Title: Staphylococcus aureus SAUSA300_1359 (Polyprenyl synthetase)

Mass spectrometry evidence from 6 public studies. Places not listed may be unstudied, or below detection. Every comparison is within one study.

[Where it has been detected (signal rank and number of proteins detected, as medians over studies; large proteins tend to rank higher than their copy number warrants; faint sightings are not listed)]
  cultured cells  #770 of 1700 (4 studies, 570 to 960)

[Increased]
  cefazolin (16 µg/mL) vs untreated, in Staphylococcus aureus USA300 JE2 cultures in BHI broth: 5.2x (n=3)
  growth in milk vs growth on BHI, in Staphylococcus aureus JE2 (MRSA) cultures grown on agar: 1.5x (n=5)